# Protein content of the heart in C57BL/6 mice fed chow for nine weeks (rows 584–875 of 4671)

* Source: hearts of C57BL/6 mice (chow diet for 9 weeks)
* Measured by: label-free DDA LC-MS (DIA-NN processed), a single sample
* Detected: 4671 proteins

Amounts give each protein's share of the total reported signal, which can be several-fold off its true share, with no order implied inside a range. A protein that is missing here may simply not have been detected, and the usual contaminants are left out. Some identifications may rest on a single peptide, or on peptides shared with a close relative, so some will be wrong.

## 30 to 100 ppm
* Abhd11 – sn-1-specific diacylglycerol lipase ABHD11
* Acad8 – Isobutyryl-CoA dehydrogenase, mitochondrial
* Acadsb – Short/branched chain specific acyl-CoA dehydrogenase, mitochondrial
* Acp1 – Low molecular weight phosphotyrosine protein phosphatase
* Actn4 – Alpha-actinin-4
* Afg3l2 – Mitochondrial inner membrane m-AAA protease component AFG3L2
* Apool – MICOS complex subunit Mic27
* Art3 – Ecto-ADP-ribosyltransferase 3
* Atic – Bifunctional purine biosynthesis protein ATIC
* Bckdha – 2-oxoisovalerate dehydrogenase subunit alpha, mitochondrial
* Bola3 – BolA-like protein 3
* Bphl – Serine hydrolase BPHL
* Cacna2d1 – Voltage-dependent calcium channel subunit alpha-2/delta-1
* Cavin4 – Caveolae-associated protein 4
* Cct2 – T-complex protein 1 subunit beta
* Ces1d – Carboxylesterase 1D
* Ckap4 – Cytoskeleton-associated protein 4
* Cmbl – Carboxymethylenebutenolidase homolog
* Cmpk1 – UMP-CMP kinase
* Cttn – Src substrate cortactin
* Dnaja3 – DnaJ homolog subfamily A member 3, mitochondrial
* Dsg2 – Desmoglein-2
* Eef1a1 – Elongation factor 1-alpha 1
* Eef1g – Elongation factor 1-gamma
* Ehd1 – EH domain-containing protein 1
* Eif3j1/Eif3j2 – Eukaryotic translation initiation factor 3 subunit J-A
* Eif4b – Eukaryotic translation initiation factor 4B
* Elob – Elongin-B
* Fahd1 – Oxaloacetate tautomerase FAHD1, mitochondrial
* Fam136a – Protein FAM136A
* Fblim1 – Filamin-binding LIM protein 1
* Fn1 – Fibronectin
* Fus – RNA-binding protein FUS
* Fxyd1 – Phospholemman
* Gfm1 – Elongation factor G, mitochondrial
* Glod4 – Glyoxalase domain-containing protein 4
* Grhpr – Glyoxylate reductase/hydroxypyruvate reductase
* Gstp1 – Glutathione S-transferase P 1
* H3c2/H3-5/H3c1/… – Histone H3.2
* Hk1 – Hexokinase-1
* Hmgcl – Hydroxymethylglutaryl-CoA lyase, mitochondrial
* Hnrnpab – Heterogeneous nuclear ribonucleoprotein A/B
* Hsd17b8 – (3R)-3-hydroxyacyl-CoA dehydrogenase
* Ipo5 – Importin-5
* Isca2 – Iron-sulfur cluster assembly 2 homolog, mitochondrial
* Isg15 – Ubiquitin-like protein ISG15
* Lmod2 – Leiomodin-2
* Lzic – Protein LZIC
* Mcee – Methylmalonyl-CoA epimerase, mitochondrial
* Me3 – NADP-dependent malic enzyme, mitochondrial
* Mtnd4 – NADH-ubiquinone oxidoreductase chain 4
* Nit2 – Omega-amidase NIT2
* Nol3 – Nucleolar protein 3
* Nucb1 – Nucleobindin-1
* Pc – Pyruvate carboxylase, mitochondrial
* Pcp4l1 – Purkinje cell protein 4-like protein 1
* Pdia6 – Protein disulfide-isomerase A6
* Plec – Plectin
* Podxl – Podocalyxin
* Psmc3 – 26S proteasome regulatory subunit 6A
* Ptms – Parathymosin
* Qdpr – Dihydropteridine reductase
* Rangap1 – Ran GTPase-activating protein 1
* Rps12 – Small ribosomal subunit protein eS12
* Rps21 – Small ribosomal subunit protein eS21
* Rsu1 – Ras suppressor protein 1
* Rtn4ip1 – NAD(P)H oxidoreductase RTN4IP1, mitochondrial
* Serpinf2 – Alpha-2-antiplasmin
* St13 – Hsc70-interacting protein
* Suox – Sulfite oxidase, mitochondrial
* Taco1 – Translational activator of cytochrome c oxidase 1
* Timm9 – Mitochondrial import inner membrane translocase subunit Tim9
* Tkt – Transketolase
* Tpd52l2 – Tumor protein D54
* Tppp3 – Tubulin polymerization-promoting protein family member 3
* Txnl1 – Thioredoxin-like protein 1

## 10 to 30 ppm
* Ablim1 – Actin-binding LIM protein 1
* Acaa1a/Acaa1b – 3-ketoacyl-CoA thiolase A, peroxisomal
* Acly – ATP-citrate synthase
* Aco1 – Cytoplasmic aconitate hydratase
* Acot5/Acot1/Acot4/… – Acyl-coenzyme A thioesterase 5
* Adhfe1 – Hydroxyacid-oxoacid transhydrogenase, mitochondrial
* Adipoq – Adiponectin
* Adsl – Adenylosuccinate lyase
* Afm – Afamin
* Ahcy – Adenosylhomocysteinase
* Aimp1 – Aminoacyl tRNA synthase complex-interacting multifunctional protein 1
* Akap12 – A-kinase anchor protein 12
* Akr1a1 – Aldo-keto reductase family 1 member A1
* Akr1b8 – Aldose reductase-related protein 2
* Akr7a2 – Aflatoxin B1 aldehyde reductase member 2
* Aldh1b1 – Aldehyde dehydrogenase X, mitochondrial
* Arpp19 – cAMP-regulated phosphoprotein 19
* Asph – Aspartyl/asparaginyl beta-hydroxylase
* Asrgl1 – Isoaspartyl peptidase/L-asparaginase
* Atp1a2 – Sodium/potassium-transporting ATPase subunit alpha-2
* Atp5f1e – ATP synthase F(1) complex subunit epsilon, mitochondrial
* Auh – Methylglutaconyl-CoA hydratase, mitochondrial
* Bola1 – BolA-like protein 1
* Btf3l4 – Transcription factor BTF3 homolog 4
* Cand2 – Cullin-associated NEDD8-dissociated protein 2
* Capn2 – Calpain-2 catalytic subunit
* Caprin1 – Caprin-1
* Cast – Calpastatin
* Cav3 – Caveolin-3
* Ccdc90b – Coiled-coil domain-containing protein 90B, mitochondrial
* Cct3 – T-complex protein 1 subunit gamma
* Cdc42 – Cell division control protein 42 homolog
* Cdv3 – Protein CDV3
* Cfb – Complement factor B
* Cfd – Complement factor D
* Cfi – Complement factor I
* Chchd2 – Coiled-coil-helix-coiled-coil-helix domain-containing protein 2
* Clic1 – Chloride intracellular channel protein 1
* Clta – Clathrin light chain A
* Cltb – Clathrin light chain B
* Cmc2 – COX assembly mitochondrial protein 2 homolog
* Cmya5 – Cardiomyopathy-associated protein 5
* Cndp2 – Cytosolic non-specific dipeptidase
* Cnrip1 – CB1 cannabinoid receptor-interacting protein 1
* Coa7 – Cytochrome c oxidase assembly factor 7
* Col15a1 – Collagen alpha-1(XV) chain
* Col5a1 – Collagen alpha-1(V) chain
* Col6a1 – Collagen alpha-1(VI) chain
* Col6a2 – Collagen alpha-2(VI) chain
* Comt – Catechol O-methyltransferase
* Coq5 – 2-methoxy-6-polyprenyl-1,4-benzoquinol methylase, mitochondrial
* Coq6 – Ubiquinone biosynthesis monooxygenase COQ6, mitochondrial
* Cox7b – Cytochrome c oxidase subunit 7B, mitochondrial
* Cr1l – Complement component receptor 1-like protein
* Csrp1 – Cysteine and glycine-rich protein 1
* Ctnna2/Ctnna1 – Catenin alpha-2
* Cyb5r3 – NADH-cytochrome b5 reductase 3
* Dhrs11 – Dehydrogenase/reductase SDR family member 11
* Dnaja2 – DnaJ homolog subfamily A member 2
* Dnpep – Aspartyl aminopeptidase
* Dsp – Desmoplakin
* Echdc3 – Enoyl-CoA hydratase domain-containing protein 3, mitochondrial
* Egfr – Epidermal growth factor receptor
* Eif4g1 – Eukaryotic translation initiation factor 4 gamma 1
* Endog – Endonuclease G, mitochondrial
* Epb41 – Protein 4.1
* Esd – S-formylglutathione hydrolase
* Fahd2a – Oxaloacetate tautomerase Fahd2a, mitochondrial
* Fech – Ferrochelatase, mitochondrial
* Fgf1 – Fibroblast growth factor 1
* Fkbp4 – Peptidyl-prolyl cis-trans isomerase FKBP4
* G3bp1 – Ras GTPase-activating protein-binding protein 1
* Gbe1 – 1,4-alpha-glucan-branching enzyme
* Gcsh – Glycine cleavage system H protein, mitochondrial
* Gda – Guanine deaminase
* Gdi1/Gdi2 – Rab GDP dissociation inhibitor alpha
* Gdi2 – Rab GDP dissociation inhibitor beta
* Gja1 – Gap junction alpha-1 protein
* Glrx3 – Glutaredoxin-3
* Gpd1l – Glycerol-3-phosphate dehydrogenase 1-like protein
* Gpsm1 – G-protein-signaling modulator 1
* Gpt – Alanine aminotransferase 1
* Gstm5 – Glutathione S-transferase Mu 5
* Gstz1 – Maleylacetoacetate isomerase
* H1-5 – Histone H1.5
* H2bu2/H2bc3/H2bc7/… – H2B.U histone 2
* Hagh – Hydroxyacylglutathione hydrolase, mitochondrial
* Hbb-y/Hbb-b1/Hbb-b2 – Hemoglobin subunit epsilon-Y2
* Hdgf – Hepatoma-derived growth factor
* Hk2 – Hexokinase-2
* Hnrnpa1/Hnrnpa3 – Heterogeneous nuclear ribonucleoprotein A1
* Hnrnpd – Heterogeneous nuclear ribonucleoprotein D0
* Hnrnpu – Heterogeneous nuclear ribonucleoprotein U
* Hopx – Homeodomain-only protein
* Hspb2 – Heat shock protein beta-2
* Ide – Insulin-degrading enzyme
* Ighg1 – Ig gamma-1 chain C region, membrane-bound form
* Iscu – Iron-sulfur cluster assembly enzyme ISCU
* Isoc2a – Isochorismatase domain-containing protein 2A
* Itga7 – Integrin alpha-7
* Itih4 – Inter alpha-trypsin inhibitor, heavy chain 4
* Khsrp – Far upstream element-binding protein 2
* Kyat3 – Kynurenine--oxoglutarate transaminase 3
* Lamb2 – Laminin subunit beta-2
* Lamp2 – Lysosome-associated membrane glycoprotein 2
* Lnpep – Leucyl-cystinyl aminopeptidase
* Lpl – Lipoprotein lipase
* Lta4h – Leukotriene A-4 hydrolase
* Ltbp4 – Latent-transforming growth factor beta-binding protein 4
* Mapt – Microtubule-associated protein tau
* Me1 – NADP-dependent malic enzyme
* Micos13 – MICOS complex subunit MIC13
* Mix23 – Protein MIX23
* Mlycd – Malonyl-CoA decarboxylase, mitochondrial
* Mmab – Corrinoid adenosyltransferase MMAB
* Msra – Mitochondrial peptide methionine sulfoxide reductase
* Msrb3 – Methionine-R-sulfoxide reductase B3, mitochondrial
* Mtch2 – Mitochondrial carrier homolog 2
* Mtco1 – Cytochrome c oxidase subunit 1
* Mtfp1 – Mitochondrial fission process protein 1
* Mtnd5 – NADH-ubiquinone oxidoreductase chain 5
* Mtx2 – Metaxin-2
* Nap1l4 – Nucleosome assembly protein 1-like 4
* Naxd – ATP-dependent (S)-NAD(P)H-hydrate dehydratase
* Nceh1 – Neutral cholesterol ester hydrolase 1
* Ndufaf2 – NADH dehydrogenase [ubiquinone] 1 alpha subcomplex assembly factor 2
* Ndufaf4 – NADH dehydrogenase [ubiquinone] 1 alpha subcomplex assembly factor 4
* Nedd8 – Ubiquitin-like protein NEDD8
* Nfs1 – Cysteine desulfurase
* Nid2 – Nidogen-2
* Nqo1 – NAD(P)H dehydrogenase [quinone] 1
* Nqo2 – Ribosyldihydronicotinamide dehydrogenase [quinone]
* Nsfl1c – NSFL1 cofactor p47
* Ogn – Mimecan
* Ola1 – Obg-like ATPase 1
* Otub1 – Ubiquitin thioesterase OTUB1
* Pakap – PALM2-AKAP2 fusion protein
* Pcbd2 – Pterin-4-alpha-carbinolamine dehydratase 2
* Pcbp1 – Poly(rC)-binding protein 1
* Pdap1 – 28 kDa heat- and acid-stable phosphoprotein
* Pdcd5 – Programmed cell death protein 5
* Pdk1 – [Pyruvate dehydrogenase (acetyl-transferring)] kinase isozyme 1, mitochondrial
* Perm1 – PGC-1 and ERR-induced regulator in muscle protein 1
* Pex19 – Peroxisomal biogenesis factor 19
* Pgd – 6-phosphogluconate dehydrogenase, decarboxylating
* Phpt1 – 14 kDa phosphohistidine phosphatase
* Plin5 – Perilipin-5
* Pmpca – Mitochondrial-processing peptidase subunit alpha
* Pmpcb – Mitochondrial-processing peptidase subunit beta
* Pnp – Purine nucleoside phosphorylase
* Ppib – Peptidyl-prolyl cis-trans isomerase B
* Ppid – Peptidyl-prolyl cis-trans isomerase D
* Ppm1a – Protein phosphatase 1A
* Ppp1r3a – Protein phosphatase 1 regulatory subunit 3A
* Ppp1r7 – Protein phosphatase 1 regulatory subunit 7
* Psma1 – Proteasome subunit alpha type-1
* Psma5 – Proteasome subunit alpha type-5
* Psmb2 – Proteasome subunit beta type-2
* Psmc1 – 26S proteasome regulatory subunit 4
* Psmc4 – 26S proteasome regulatory subunit 6B
* Psmc6 – 26S proteasome regulatory subunit 10B
* Psmd11 – 26S proteasome non-ATPase regulatory subunit 11
* Ptges3 – Prostaglandin E synthase 3
* Ptgr3 – Prostaglandin reductase-3
* Ptma – Prothymosin alpha
* Ptpn11 – Tyrosine-protein phosphatase non-receptor type 11
* Pts – 6-pyruvoyl tetrahydrobiopterin synthase
* Rad23b – UV excision repair protein RAD23 homolog B
* Ran – GTP-binding nuclear protein Ran
* Rap1a/Rap1b – Ras-related protein Rap-1A
* Rcsd1 – CapZ-interacting protein
* Rhoa/Rhoc – Transforming protein RhoA
* Rmdn1 – Regulator of microtubule dynamics protein 1
* Rpl6 – Large ribosomal subunit protein eL6
* Rplp1 – Large ribosomal subunit protein P1
* Rps18 – Small ribosomal subunit protein uS13
* Rps25 – Small ribosomal subunit protein eS25
* Rps27a – Ubiquitin-ribosomal protein eS31 fusion protein
* Rps28 – Small ribosomal subunit protein eS28
* Rps3a – Small ribosomal subunit protein eS1
* Rpsa – Small ribosomal subunit protein uS2
* Rrbp1 – Ribosome-binding protein 1
* S100a10 – Protein S100-A10
* S100a13 – Protein S100-A13
* Scarb2 – Lysosome membrane protein 2
* Sdr39u1 – Epimerase family protein SDR39U1
* Serpinh1 – Serpin H1
* Sgcg – Gamma-sarcoglycan
* Sh3bgr – SH3 domain-binding glutamic acid-rich protein
* Sirt5 – NAD-dependent protein deacylase sirtuin-5, mitochondrial
* Slc16a1 – Monocarboxylate transporter 1
* Slc8a1 – Sodium/calcium exchanger 1
* Slirp – SRA stem-loop-interacting RNA-binding protein, mitochondrial
* Smpx – Small muscular protein
* Snca – Alpha-synuclein
* Synpo2l – Synaptopodin 2-like protein
* Tbca – Tubulin-specific chaperone A
* Thbs1 – Thrombospondin-1
* Timm8b – Mitochondrial import inner membrane translocase subunit Tim8 B
* Tmem109 – Voltage-gated monoatomic cation channel TMEM109
* Tmpo – Lamina-associated polypeptide 2, isoforms alpha/zeta
* Tom1 – Target of Myb1 membrane trafficking protein
* Tsfm – Elongation factor Ts, mitochondrial
* Tuba1b/Tuba1a/Tuba1c – Tubulin alpha-1B chain
* Tubb2a/Tubb3/Tubb2b/… – Tubulin beta-2A chain
* Tubb4b – Tubulin beta-4B chain
* Tubb5 – Tubulin beta-5 chain
* Txndc17 – Thioredoxin domain-containing protein 17
* Txnrd2 – Thioredoxin reductase 2, mitochondrial
* Uba1y/Uba1 – Ubiquitin-like modifier-activating enzyme 1 Y
* Ubap2l – Ubiquitin-associated protein 2-like
* Uchl1 – Ubiquitin carboxyl-terminal hydrolase isozyme L1
* Uqcr11 – Cytochrome b-c1 complex subunit 10
* Vapa – Vesicle-associated membrane protein-associated protein A
* Ywhab/Ywhaz/Ywhaq – 14-3-3 protein beta/alpha
* Zyx – Zyxin